Pseudomonas aeruginosa PA1689 Sulfatase N-terminal domain-containing protein [Q9I338]

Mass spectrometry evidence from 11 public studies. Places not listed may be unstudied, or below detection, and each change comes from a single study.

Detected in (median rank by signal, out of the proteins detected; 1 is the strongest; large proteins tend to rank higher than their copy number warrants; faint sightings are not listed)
- cultured cells (Pseudomonas aeruginosa with Pseudomonas phage WCHPA-P1): rank 440 of 3400 (1 study)
- cultured cells (Pseudomonas aeruginosa with Pseudomonas phage phiKZ): rank 870 of 3000 (2 studies, 600 to 1100)
- cultured cells: rank 950 of 2800 (9 studies, middle half 720 to 1100)
- intracellular in epithelial cells (Pseudomonas aeruginosa with Homo sapiens): rank 1600 of 4200 (1 study)